## Os09g0557800 Transmembrane 9 superfamily member in Oryza sativa

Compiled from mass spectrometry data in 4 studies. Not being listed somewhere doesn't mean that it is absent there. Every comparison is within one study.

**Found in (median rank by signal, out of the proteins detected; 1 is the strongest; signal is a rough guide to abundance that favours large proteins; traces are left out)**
shoot [#1300 of 4300 (1 study)]
shoot (Oryza sativa with Rhizoctonia solani) [#1500 of 4300 (1 study)]
seedling [#2000 of 4200 (1 study)]
leaf [#2900 of 6800 (2 studies, 2600 to 3200)]